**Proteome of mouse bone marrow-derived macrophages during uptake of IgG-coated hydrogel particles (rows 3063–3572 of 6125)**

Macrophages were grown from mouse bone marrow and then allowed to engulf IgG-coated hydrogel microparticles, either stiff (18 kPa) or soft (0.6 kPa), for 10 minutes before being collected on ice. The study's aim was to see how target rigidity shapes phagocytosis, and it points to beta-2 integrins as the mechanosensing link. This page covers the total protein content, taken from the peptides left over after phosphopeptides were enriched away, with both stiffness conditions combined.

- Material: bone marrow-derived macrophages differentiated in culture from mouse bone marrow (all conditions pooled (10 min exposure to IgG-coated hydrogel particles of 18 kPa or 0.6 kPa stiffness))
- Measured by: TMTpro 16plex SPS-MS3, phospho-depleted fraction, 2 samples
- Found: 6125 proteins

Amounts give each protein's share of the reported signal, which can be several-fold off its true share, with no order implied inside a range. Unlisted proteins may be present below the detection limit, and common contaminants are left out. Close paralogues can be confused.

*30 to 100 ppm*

- 2610301B20Rik
- 4931406P16Rik
- 4933434E20Rik
- Aagab
- Aarsd1
- Aatf
- Abcb6
- Abcf3
- Abhd14b
- Abraxas2
- Acp1
- Acp5
- Actr8
- Adap2
- Adpgk
- Adprs
- Agap3
- Aifm2
- Aim2
- Akr1e2
- Akr7a2
- Aldh16a1
- Angptl2
- Ankrd52
- Anks1
- Antxr2
- Ap2s1
- Apobec3
- Arf4
- Arhgap15
- Arhgap24
- Arhgef11
- Arid1b
- Arl2
- Arl6ip1
- Armc6
- Arpc5l
- Arpp19
- As3mt
- Aspscr1
- Atg9a
- Atm
- Atox1
- Atp2c1
- Atp6ap1
- Atp6ap2
- Atp8b4
- Atrn
- Bak1
- Bcl2l1
- Bcl2l13
- Bloc1s1
- Bloc1s5
- Bnip1
- Bpnt2
- Brap
- Btf3l4
- C1qb
- Camk1d
- Cant1
- Capn7
- Carhsp1
- Carm1
- Ccdc186
- Ccl2
- Cdc40
- Cdk14
- Cdk9
- Cep250
- Cers5
- Cfap20
- Cggbp1
- Champ1
- Chchd6
- Chmp2b
- Clcn5
- Clptm1l
- Cnot2
- Cnot6l
- Commd4
- Commd5
- Cops7a
- Creb1
- Cryz
- Cryzl1
- Csnk2b
- Cuedc2
- Cwc27
- Cyba
- Cyp4f3
- Dap3
- Dcaf8
- Dcakd
- Dcxr
- Dda1
- Dhdh
- Dicer1
- Dimt1
- Dnttip1
- Dok1
- Dpp8
- Drap1
- Ecd
- Edc3
- Eef1e1
- Eepd1
- Eif2b5
- Eif4h
- Eipr1
- Elmod2
- Elp2
- Elp3
- Elp4
- Emc7
- Emd
- Emg1
- Eml4
- env
- Eogt
- Epn1
- Epx
- Erh
- Eri1
- Ethe1
- Exosc8
- Extl3
- Ezh2
- F11r
- Fam107b
- Fam114a2
- Fam172a
- Fam234a
- Fam3a
- Fblim1
- Fcgr2b
- Fcgr4
- Fech
- Fgd2
- Fhl3
- Fli1
- Flt1
- Fmnl2
- Fn3krp
- Fnbp4
- Fnip2
- Frmd8
- Fxyd5
- Fyco1
- Gab2
- Galk1
- Galm
- Gbp5
- Gbp7
- Gcfc2
- Ggta1
- Glmn
- Gm12250
- Gmppa
- Gmppb
- Gnai3
- Gnpat
- Gnpnat1
- Gnptab
- Golga7
- Gopc
- Gorasp2
- Grwd1
- Gtf2b
- Gtf2f1
- Gtf3c1
- Gtf3c3
- Gtpbp1
- Guk1
- H1-4
- H2ac15
- Hacd3
- Haus1
- Haus2
- Haus4
- Hcfc2
- Hdac2
- Hdgfl2
- Hells
- Herc6
- Hfe
- Hirip3
- Hn1l
- Hs2st1
- Htatip2
- Htra2
- Hvcn1
- Hycc1
- Iah1
- Ifi205a
- Igbp1
- Il1rn
- Inpp5b
- Inpp5f
- Irgm2
- Isoc1
- Isoc2a
- Isy1
- Jpt1
- Kat7
- Kctd12b
- Kdm6a
- Kif20b
- Klc4
- Lamtor5
- Larp6
- Lclat1
- Lemd2
- Lemd3
- Leo1
- Lpcat3
- Lpgat1
- Lpin2
- Lrch1
- Lrmda
- Lrrc8c
- Lsm6
- Lss
- Lxn
- Lyst
- Lztfl1
- Map3k20
- Map3k7
- Mapkapk3
- Max
- Mcoln2
- Med24
- Mertk
- Mettl16
- Mettl3
- Mfn1
- Mfsd10
- Mgat2
- Mios
- Mknk1
- Mmut
- Mocs1
- Morf4l2
- Mprip
- Mrpl1
- Mrpl37
- Mrpl40
- Mrps23
- Mtch2
- Mtcl2
- Mtfr1l
- Mthfr
- Mthfs
- Mtmr3
- Mtr
- Mtx1
- Myo7a
- Nagpa
- Natd1
- Nav1
- Ncdn
- Ncoa3
- Ndrg1
- Ndufa11
- Ndufa13
- Ndufa7
- Ndufaf2
- Ndufb3
- Ndufv2
- Necap1
- Nes
- Nfkb2
- Nfs1
- Nif3l1
- Nkiras2
- Nmd3
- Nme7
- Nob1
- Nol10
- Nop9
- Nsrp1
- Nt5dc1
- Nubp1
- Nubp2
- Nudcd1
- Nuf2
- Nup37
- Nup43
- Optn
- Pabpn1
- Padi4
- Pafah1b3
- Pak1ip1
- Parp10
- Pdap1
- Pdgfrb
- Pdk1
- Pfkfb3
- Pfkfb4
- Pfkm
- Pgap1
- Pgk2
- Pgrmc1
- Phax
- Phf5a
- Phpt1
- Pi4kb
- Pigg
- Pik3c2a
- Pik3r5
- Pip4k2a
- Pir
- Plbd1
- Pld1
- Plekha2
- Plekhf2
- Pola2
- Polr1b
- Polr1e
- Polr2e
- Ppih
- Ppil3
- Ppme1
- Ppp1r14b
- Ppp1r2
- Ppp2ca
- Ppp2r5e
- Ppp4r2
- Ppp6r2
- Ppt2
- Prc1
- Prxl2b
- Psmd9
- Psme3ip1
- Psmg1
- Psph
- Pstpip2
- Ptdss1
- Ptges2
- Ptgr2
- Ptgr3
- Ptpn7
- Ptrhd1
- Pum2
- Pycr2
- R3hdm1
- Rab12
- Rab22a
- Rab4b
- Rab7b
- Rac2
- Ralb
- Ranbp9
- Rarres2
- Rasa2
- Rbl1
- Reep3
- Reps1
- Retreg2
- Rexo4
- Rfc4
- Rhbdf2
- Rhob
- Riok3
- Rnaseh2a
- Rnaset2a
- Rnf14
- Rnf40
- Rpl31
- Rpp30
- Rpp40
- Rprd1a
- Rps26
- Rps6kc1
- Rras
- Rrp7a
- Rrs1
- Rsrc1
- Rtp4
- Rufy2
- S100a10
- Sap30bp
- Sdf4
- Selenon
- Sephs1
- Septin10
- Serinc3
- Sestd1
- Sf3b4
- Sfxn3
- Sgk3
- Sgpp1
- Sh3bgrl3
- Siae
- Skic8
- Slain2
- Slc15a3
- Slc1a5
- Slc25a1
- Slc25a11
- Slc27a1
- Slc2a1
- Slc30a1
- Slc33a1
- Slc35c1
- Slc44a1
- Slc7a1
- Smarcad1
- Smcr8
- Smyd5
- Snf8
- Snrpb
- Snrpd1
- Snx14
- Snx7
- Sos2
- Spdl1
- Spg20
- Srd5a3
- Srp14
- Ssbp1
- Stap1
- Stk38l
- Stn1
- Strip1
- Sts
- Stub1
- Stxbp5
- Suds3
- Surf6
- Swi5
- Synj2
- Sypl
- Tagln3
- Tapbpl
- Tbc1d23
- Tbc1d8b
- Tbck
- Tbrg4
- Tcp11l1
- Thoc7
- Thyn1
- Timeless
- Tln2
- Tlr8
- Tmed9
- Tmem106a
- Tmem106b
- Tmem245
- Tnfaip2
- Tnfrsf1b
- Tnip1
- Tnrc6b
- Tp53bp1
- Tpm1
- Trex1
- Trim21
- Trim30a
- Trip13
- Trmt10c
- Trpc4ap
- Tsc1
- Tsta3
- Tstd3
- Tubgcp3
- Txndc12
- Txndc9
- Txnrd2
- Tyk2
- Tyms
- Ube2d3
- Ube2e1
- Ube2o
- Ube2q1
- Ubfd1
- Ubl4
- Ubl5
- Ubl7
- Ubqln2
- Ubr1
- Ubr3
- Ubxn4
- Ubxn6
- Uevld
- Ufd1l
- Ugt1a6a
- Uhrf2
- Uqcrb
- Usf2
- Usp10
- Utp18
- Vipas39
- Vps26c
- Vps4a
- Wac
- Wdr18
- Wdr44
- Wdr45b
- Whsc1l1
- Xpo6
- Ypel5
- Zbtb7a
- Zc3h4
- Zc3h7a
- Zc3hc1
- Zfp326
- Zfyve16
- Zmat2
- Znf330
- Znf706
- Zyg11b